Title: BT_1846 Putative dipeptidyl-peptidase III, Bacteroides thetaiotaomicron [Q8A6N1]

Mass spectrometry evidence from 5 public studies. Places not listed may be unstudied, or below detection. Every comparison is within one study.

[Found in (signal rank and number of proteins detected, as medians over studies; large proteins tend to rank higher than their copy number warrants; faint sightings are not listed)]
- cultured cells (Bacteroides thetaiotaomicron with Agathobacter rectalis); rank 530 of 2000 (1 study)
- cultured cells; rank 590 of 1900 (4 studies, 160 to 730)

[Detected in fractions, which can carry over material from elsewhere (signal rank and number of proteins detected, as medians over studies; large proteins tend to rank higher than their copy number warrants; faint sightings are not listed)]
- cultured cells, membranes; rank 270 of 3200 (1 study)